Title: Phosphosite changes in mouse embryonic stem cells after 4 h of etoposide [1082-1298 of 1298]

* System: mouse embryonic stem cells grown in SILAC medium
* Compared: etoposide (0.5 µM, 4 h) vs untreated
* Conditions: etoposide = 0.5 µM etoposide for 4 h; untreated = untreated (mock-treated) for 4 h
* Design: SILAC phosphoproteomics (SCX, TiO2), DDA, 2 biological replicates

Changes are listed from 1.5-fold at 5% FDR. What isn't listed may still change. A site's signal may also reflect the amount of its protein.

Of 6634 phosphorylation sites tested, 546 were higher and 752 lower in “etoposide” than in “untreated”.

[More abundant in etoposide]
* Nop56 S536 – Nucleolar protein 56 [Q9D6Z1] — 1.5x
* Yap1 S382 – Transcriptional coactivator YAP1 [P46938] — 1.5x
* Cdk17 S180 – Cyclin-dependent kinase 17 [Q8K0D0] — 1.5x
* Cep170b S653 – Centrosomal protein of 170 kDa protein B [Q80U49] — 1.5x
* Ccdc124 S136 – Coiled-coil domain-containing protein 124 [Q9D8X2] — 1.5x
* Snrnp70 S419 – U1 small nuclear ribonucleoprotein 70 kDa [Q62376] — 1.5x

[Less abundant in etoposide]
* Mis18bp1 S907 – Mis18-binding protein 1 [Q80WQ8] — 1.7x
* Zfp141 S340 – Zinc finger protein 141 [G3UY09] — 1.7x
* Dnajc7 S449 – DnaJ homolog subfamily C member 7 [Q9QYI3] — 1.7x
* Dlc1 S510 – Rho GTPase-activating protein 7 [Q9R0Z9] — 1.7x
* Phf14 S295 – PHD finger protein 14 [Q9D4H9] — 1.7x
* Rest S848 – RE1-silencing transcription factor [Q8VIG1] — 1.7x
* Epha2 Y773 – Ephrin type-A receptor 2 [Q03145] — 1.7x
* Ercc6l S852 – DNA excision repair protein ERCC-6-like [Q8BHK9] — 1.7x
* Prpf3 S133 – U4/U6 small nuclear ribonucleoprotein Prp3 [Q922U1] — 1.7x
* Pak1 T229 – Serine/threonine-protein kinase PAK 1 [O88643] — 1.7x
* Ahctf1 T2067 – Protein ELYS [Q8CJF7] — 1.7x
* Usp9x S590 – Ubiquitin carboxyl-terminal hydrolase [P70398] — 1.7x
* Fkbpl S38 – FK506-binding protein-like [O35450] — 1.7x
* Clspn S1292 – Claspin [Q80YR7] — 1.7x
* Wnk3 S1585 – Serine/threonine-protein kinase WNK3 [V9GWU7] — 1.7x
* Son S2375 – Protein SON [Q9QX47] — 1.7x
* Rnf214 S36 – RING finger protein 214 [Q8BFU3] — 1.7x
* Utp14b S554 – U3 small nucleolar RNA-associated protein 14 homolog B [Q6EJB6] — 1.7x
* Hnrnpc S3 – Heterogeneous nuclear ribonucleoproteins C1/C2 [Q9Z204] — 1.7x
* Etv6 S265 – Transcription factor ETV6 [P97360] — 1.7x
* Tpr S2116 – Nucleoprotein TPR [F6ZDS4] — 1.7x
* Snx30 S67 – Sorting nexin-30 [Q8CE50] — 1.7x
* Uck2 T246 – Uridine-cytidine kinase 2 [Q99PM9] — 1.7x
* Bod1l S2968 – Biorientation of chromosomes in cell division protein 1-like 1 [E9Q6J5] — 1.7x
* Tet1 S854 – Methylcytosine dioxygenase TET1 [Q3URK3] — 1.7x
* Arid1a S302 – AT-rich interactive domain-containing protein 1A [A2BH40] — 1.7x
* Mybl2 T408 – Myb-related protein B [P48972] — 1.7x
* Clpx T444 – ATP-dependent Clp protease ATP-binding subunit clpX-like, mitochondrial [Q9JHS4] — 1.7x
* Fam168b S6 – Myelin-associated neurite-outgrowth inhibitor [Q80XQ8] — 1.7x
* Sall1 S587 – Sal-like protein 1 [Q9ER74] — 1.7x
* Nono T430 – Non-POU domain-containing octamer-binding protein [Q99K48] — 1.7x
* Etnk1 S11 – Ethanolamine kinase 1 [Q9D4V0] — 1.7x
* Atrx S43 – Transcriptional regulator ATRX [Q61687] — 1.7x
* Orc1 S332 – Origin recognition complex subunit 1 [Q9Z1N2] — 1.7x
* Son S1071 – Protein SON [Q9QX47] — 1.7x
* Mga S921 – MAX gene-associated protein [A2AWL7] — 1.7x
* Rpp38 S230 – Ribonuclease P protein subunit p38 [Q80UU2] — 1.7x
* Otud4 S442 – OTU domain-containing protein 4 [B2RRE7] — 1.7x
* Topors S500 – E3 ubiquitin-protein ligase Topors [Q80Z37] — 1.7x
* Itpk1 S401 – Inositol-tetrakisphosphate 1-kinase [Q8BYN3] — 1.7x
* Pikfyve S299 – 1-phosphatidylinositol 3-phosphate 5-kinase [Q9Z1T6] — 1.7x
* Slx4ip S277 – Protein SLX4IP [Q9D7Y9] — 1.7x
* Ctdspl2 T86 – CTD small phosphatase-like protein 2 [Q8BG15] — 1.7x
* Ptdss2 S16 – Phosphatidylserine synthase 2 [Q9Z1X2] — 1.7x
* Cenpt S313 – Centromere protein T [Q3TJM4] — 1.7x
* Coro7 S912 – Coronin-7 [Q9D2V7] — 1.7x
* Marcksl1 S22 – MARCKS-related protein [P28667] — 1.7x
* Arhgap19 S31 – Rho GTPase-activating protein 19 [Q8BRH3] — 1.7x
* Akap12 S631 – A-kinase anchor protein 12 [Q9WTQ5] — 1.7x
* Wac T471 – WW domain-containing adapter protein with coiled-coil [Q924H7] — 1.7x
* Chmp7 S442 – Charged multivesicular body protein 7 [Q8R1T1] — 1.7x
* Mier1 S376 – Mesoderm induction early response protein 1 [Q5UAK0] — 1.7x
* Ahnak S3139 – AHNAK nucleoprotein [E9Q616] — 1.7x
* Ncoa3 S215 – Nuclear receptor coactivator 3 [O09000] — 1.7x
* Arhgap19 S424 – Rho GTPase-activating protein 19 [Q8BRH3] — 1.7x
* Rbm34 S19 – RNA-binding protein 34 [Q8C5L7] — 1.7x
* Prpf3 T469 – U4/U6 small nuclear ribonucleoprotein Prp3 [Q922U1] — 1.7x
* Rbbp6 S517 – E3 ubiquitin-protein ligase RBBP6 [P97868] — 1.7x
* Flna S1084 – Filamin-A [Q8BTM8] — 1.7x
* Sptbn4 S286 – Spectrin beta chain [Q91ZE6] — 1.7x
* Ppan S238 – Suppressor of SWI4 1 homolog [Q91YU8] — 1.7x
* Ppp1r9a S372 – Neurabin-1 [H3BJD6] — 1.7x
* Larp7 S253 – La-related protein 7 [Q05CL8] — 1.7x
* Prrc2b S226 – Protein PRRC2B [Q7TPM1] — 1.7x
* Qser1 T1672 – Glutamine and serine-rich protein 1 [A0A338P6K9] — 1.7x
* Sox11 S253 – Transcription factor SOX-11 [Q7M6Y2] — 1.7x
* Akirin2 S39 – Akirin-2 [B1AXD8] — 1.7x
* Troap S16 – Tastin [B7ZNG4] — 1.6x
* Rsrc2 S326 – Arginine/serine-rich coiled-coil protein 2 [A2RTL5] — 1.6x
* Mthfd1 S549 – C-1-tetrahydrofolate synthase, cytoplasmic [Q922D8] — 1.6x
* Tnks1bp1 S1290 – 182 kDa tankyrase-1-binding protein [P58871] — 1.6x
* Lin54 S314 – Protein lin-54 homolog [Q571G4] — 1.6x
* Tnrc6a S1639 – Trinucleotide repeat-containing gene 6A protein [Q3UHK8] — 1.6x
* Set S30 – Protein SET [Q9EQU5] — 1.6x
* Mis18bp1 S677 – Mis18-binding protein 1 [Q80WQ8] — 1.6x
* Dnmt3b T53 – DNA (cytosine-5)-methyltransferase 3B [O88509] — 1.6x
* Smg9 S451 – Nonsense-mediated mRNA decay factor SMG9 [Q9DB90] — 1.6x
* Phf13 S16 – PHD finger protein 13 [Q8K2W6] — 1.6x
* Phrf1 S102 – PHD and RING finger domain-containing protein 1 [A6H619] — 1.6x
* Agfg1 T177 – Arf-GAP domain and FG repeat-containing protein 1 [Q8K2K6] — 1.6x
* Riok2 S481 – Serine/threonine-protein kinase RIO2 [Q9CQS5] — 1.6x
* Ezhip T256 – EZH inhibitory protein [B1B0V2] — 1.6x
* Zfp217 S860 – Zinc finger protein 217 [Q3U0X6] — 1.6x
* Atxn2l S562 – Ataxin-2-like protein [Q7TQH0] — 1.6x
* Eif4ebp2 T37 – Eukaryotic translation initiation factor 4E-binding protein 2 [P70445] — 1.6x
* Ranbp2 S1476 – E3 SUMO-protein ligase RanBP2 [Q9ERU9] — 1.6x
* Denr S73 – Density-regulated protein [Q9CQJ6] — 1.6x
* Cdc5l S417 – Cell division cycle 5-like protein [Q6A068] — 1.6x
* Mis18a S5 – Protein Mis18-alpha [Q9CZJ6] — 1.6x
* Prr12 S383 – Proline-rich protein 12 [E9PYL2] — 1.6x
* Mex3a S308 – Mex3 RNA binding family member A [G3UYU0] — 1.6x
* Ppp2r5e T7 – Serine/threonine-protein phosphatase 2A 56 kDa regulatory subunit epsilon isoform [Q61151] — 1.6x
* Cgn S84 – Cingulin [P59242] — 1.6x
* Top2a S1211 – DNA topoisomerase 2-alpha [Q01320] — 1.6x
* Gatad2a S96 – Transcriptional repressor p66 alpha [Q8CHY6] — 1.6x
* Atad2b T1097 – ATPase family, AAA domain containing 2B [E9Q166] — 1.6x
* Tns3 S1436 – Tensin-3 [Q5SSZ5] — 1.6x
* Lrrc47 S293 – Leucine-rich repeat-containing protein 47 [Q505F5] — 1.6x
* Zmym2 S305 – Zinc finger MYM-type protein 2 [Q9CU65] — 1.6x
* Caprin2 S853 – Caprin-2 [Q05A80] — 1.6x
* Pds5a T1207 – Sister chromatid cohesion protein PDS5 homolog A [Q6A026] — 1.6x
* Rapgef1 S259 [E0CXV1] — 1.6x
* Tpd52l2 S12 – Tumor protein D54 [Q9CYZ2] — 1.6x
* Foxk1 S243 – Forkhead box protein K1 [P42128] — 1.6x
* Srrm2 S2335 – Serine/arginine repetitive matrix protein 2 [Q8BTI8] — 1.6x
* Nop53 S329 – Ribosome biogenesis protein NOP53 [Q8BK35] — 1.6x
* Mybbp1a S1280 – Myb-binding protein 1A [Q7TPV4] — 1.6x
* Mcc S469 – Mutated in colorectal cancers [E9PWI3] — 1.6x
* Melk T345 – Maternal embryonic leucine zipper kinase [Q61846] — 1.6x
* Mga S1450 – MAX gene-associated protein [A2AWL7] — 1.6x
* Pcgf1 S3 – Polycomb group RING finger protein 1 [Q8R023] — 1.6x
* Khnyn S214 – Protein KHNYN [Q80U38] — 1.6x
* Bcl7b S112 – B-cell CLL/lymphoma 7 protein family member B [Q921K9] — 1.6x
* Zfml S1635 – Zinc finger protein 638 [A0A0N4SV80] — 1.6x
* Tgif1 S157 and/or S162 – Homeobox protein TGIF1 [P70284] — 1.6x
* Akap12 S507 – A-kinase anchor protein 12 [Q9WTQ5] — 1.6x
* Peg12 S95 – FRAT3 [Q9WVA7] — 1.6x
* Mybbp1a S1253 – Myb-binding protein 1A [Q7TPV4] — 1.6x
* Ankrd34a S391 – Ankyrin repeat domain 34A [B2RW11] — 1.6x
* Ndc1 T439 – Nucleoporin NDC1 [Q8VCB1] — 1.6x
* Stmn1 S38 – Stathmin [P54227] — 1.6x
* Ccnl1 S347 – Cyclin-L1 [Q52KE7] — 1.6x
* Mphosph8 S379 – M-phase phosphoprotein 8 [Q3TYA6] — 1.6x
* Tmem209 S7 – Transmembrane protein 209 [Q8BRG8] — 1.6x
* Cpne1 T525 – Copine-1 [Q8C166] — 1.6x
* Nop14 S96 – Nucleolar protein 14 [Q8R3N1] — 1.6x
* Dgcr14 S395 – Protein DGCR14 [Q3UFM6] — 1.6x
* Zfhx3 S2904 – Zinc finger homeobox protein 3 [Q61329] — 1.6x
* Mapre2 S9 – Microtubule-associated protein RP/EB family member 2 [Q8R001] — 1.6x
* Riok3 S8 – Serine/threonine-protein kinase RIO3 [Q9DBU3] — 1.6x
* Arpp19 S23 – cAMP-regulated phosphoprotein 19 [P56212] — 1.6x
* Cep192 S807 – Centrosomal protein 192 [E9Q4Y4] — 1.6x
* Dsn1 S331 – Kinetochore-associated protein DSN1 homolog [Q9CYC5] — 1.6x
* Mta1 T564 – Metastasis-associated protein MTA1 [Q8K4B0] — 1.6x
* Gtse1 T406 – G2 and S phase-expressed protein 1 [Q8R080] — 1.6x
* Ccnb2 S397 – G2/mitotic-specific cyclin-B2 [P30276] — 1.6x
* Lire1 S276 – LINE-1 retrotransposable element ORF1 protein [P11260] — 1.6x
* Rps13 S48 – Small ribosomal subunit protein uS15 [P62301] — 1.6x
* Cast S81 – Calpastatin [P51125] — 1.6x
* Smpd4 S57 – Sphingomyelin phosphodiesterase 4 [E9Q1V5] — 1.6x
* Rsf1 S1312 – Remodeling and spacing factor 1 [E9PWW9] — 1.6x
* Sarnp S130 – SAP domain-containing ribonucleoprotein [Q9D1J3] — 1.6x
* Gatad2a T185 – Transcriptional repressor p66 alpha [Q8CHY6] — 1.6x
* Cast T479 – Calpastatin [P51125] — 1.6x
* Phf3 S1529 – PHD finger protein 3 [B2RQG2] — 1.6x
* Akap12 S1400 – A-kinase anchor protein 12 [Q9WTQ5] — 1.6x
* Nav2 S1860 – Neuron navigator 2 [V9GXT3] — 1.6x
* Spout1 S378 – 28S rRNA (uridine-N(3))-methyltransferase [Q3UHX9] — 1.6x
* Gatad2a S335 – Transcriptional repressor p66 alpha [Q8CHY6] — 1.6x
* Dnmt1 S150 – DNA (cytosine-5)-methyltransferase 1 [P13864] — 1.6x
* Ppp1ca T320 – Serine/threonine-protein phosphatase PP1-alpha catalytic subunit [P62137] — 1.6x
* Ube4b S88 – Ubiquitin conjugation factor E4 B [Q9ES00] — 1.6x
* Gtf2f1 S433 – General transcription factor IIF subunit 1 [Q3THK3] — 1.5x
* Dido1 S1256 – Death-inducer obliterator 1 [Q8C9B9] — 1.5x
* Prrc2a S1002 – Protein PRRC2A [Q7TSC1] — 1.5x
* Tnks1bp1 S602 – 182 kDa tankyrase-1-binding protein [P58871] — 1.5x
* Erc1 S191 – ELKS/Rab6-interacting/CAST family member 1 [Q99MI1] — 1.5x
* Clspn S785 – Claspin [Q80YR7] — 1.5x
* Acap3 S379 – Arf-GAP with coiled-coil, ANK repeat and PH domain-containing protein [A2ADA6] — 1.5x
* Senp6 S1116 – Sentrin-specific protease 6 [Q6P7W0] — 1.5x
* Rps13 S21 – Small ribosomal subunit protein uS15 [P62301] — 1.5x
* Ahdc1 S1088 – Transcription factor Gibbin [Q6PAL7] — 1.5x
* Polr2c S124 – DNA-directed RNA polymerase II subunit RPB3 [P97760] — 1.5x
* Ssrp1 S657 – FACT complex subunit SSRP1 [Q08943] — 1.5x
* Ddx24 S92 – ATP-dependent RNA helicase DDX24 [Q9ESV0] — 1.5x
* Snx3 S72 – Sorting nexin-3 [O70492] — 1.5x
* Dag1 S886 – Dystroglycan 1 [Q62165] — 1.5x
* Gm4779 S192 – Predicted gene 4779 [A0A1B0GR91] — 1.5x
* Nek1 S953 – Serine/threonine-protein kinase Nek1 [P51954] — 1.5x
* Tjp2 S378 – Tight junction protein 2 [Q9Z0U1] — 1.5x
* Gsg2 S401 – Serine/threonine-protein kinase haspin [A0A0R4J0P2] — 1.5x
* Fam169a S512 – Soluble lamin-associated protein of 75 kDa [Q5XG69] — 1.5x
* Git1 S371 – ARF GTPase-activating protein GIT1 [Q68FF6] — 1.5x
* Eras S13 – GTPase ERas [Q7TN89] — 1.5x
* Znf423 S622 – Zinc finger protein 423 [Q80TS5] — 1.5x
* Tpr S2111 – Nucleoprotein TPR [F6ZDS4] — 1.5x
* Taf4 S501 – TATA-box binding protein associated factor 4 [E9QAP7] — 1.5x
* Akap17b S671 – A-kinase anchor protein 17B [A2A3V1] — 1.5x
* Pcm1 S645 – Pericentriolar material 1 protein [Q9R0L6] — 1.5x
* Hcfc1 S1516 – Host cell factor 1 [Q61191] — 1.5x
* Usp37 T193 – Ubiquitin carboxyl-terminal hydrolase 37 [Q8C0R0] — 1.5x
* Pcbp2 S268 – Poly(rC)-binding protein 2 [Q61990] — 1.5x
* Riok2 S484 – Serine/threonine-protein kinase RIO2 [Q9CQS5] — 1.5x
* Zc3h18 S23 – Zinc finger CCCH domain-containing protein 18 [Q0P678] — 1.5x
* Mcm3 T719 – DNA replication licensing factor MCM3 [P25206] — 1.5x
* Ajuba S185 – LIM domain-containing protein ajuba [Q91XC0] — 1.5x
* Emsy S1085 – BRCA2-interacting transcriptional repressor EMSY [Q8BMB0] — 1.5x
* Cdc5l S726 – Cell division cycle 5-like protein [Q6A068] — 1.5x
* Mtss1 T262 – Metastasis suppressor protein 1 [Q8R1S4] — 1.5x
* Trim28 S51 – Transcription intermediary factor 1-beta [Q62318] — 1.5x
* Cgn S339 – Cingulin [P59242] — 1.5x
* Rybp S227 – RING1 and YY1-binding protein [Q8CCI5] — 1.5x
* Zfml S1571 – Zinc finger protein 638 [A0A0N4SV80] — 1.5x
* Mtss1 S265 – Metastasis suppressor protein 1 [Q8R1S4] — 1.5x
* Plcg1 S1221 – Phosphoinositide phospholipase C [Q62077] — 1.5x
* Lmna S653 – Prelamin-A/C [P48678] — 1.5x
* Pikfyve S8 – 1-phosphatidylinositol 3-phosphate 5-kinase [Q9Z1T6] — 1.5x
* Thrap3 S253 – Thyroid hormone receptor-associated protein 3 [Q569Z6] — 1.5x
* Phf14 T280 – PHD finger protein 14 [Q9D4H9] — 1.5x
* Map3k11 S743 – Mitogen-activated protein kinase kinase kinase 11 [Q80XI6] — 1.5x
* Peak1 S584 – Inactive tyrosine-protein kinase PEAK1 [Q69Z38] — 1.5x
* Rps2 S249 – Small ribosomal subunit protein uS5 [P25444] — 1.5x
* Ctdp1 S459 – RNA polymerase II subunit A C-terminal domain phosphatase [Q7TSG2] — 1.5x
* Rplp1 S101 – Large ribosomal subunit protein P1 [P47955] — 1.5x
* Prrc2a S1145 – Protein PRRC2A [Q7TSC1] — 1.5x
* Pabpn1 S19 – Polyadenylate-binding protein 2 [Q8CCS6] — 1.5x
* Stk11ip S388 – Serine/threonine-protein kinase 11-interacting protein [Q3TAA7] — 1.5x
* Mta1 S576 – Metastasis-associated protein MTA1 [Q8K4B0] — 1.5x
* Gtpbp1 S580 – GTP-binding protein 1 [O08582] — 1.5x
* Fbxo15 S99 – F-box only protein 15 [Q9QZN0] — 1.5x
* Prrc2b S562 – Protein PRRC2B [Q7TPM1] — 1.5x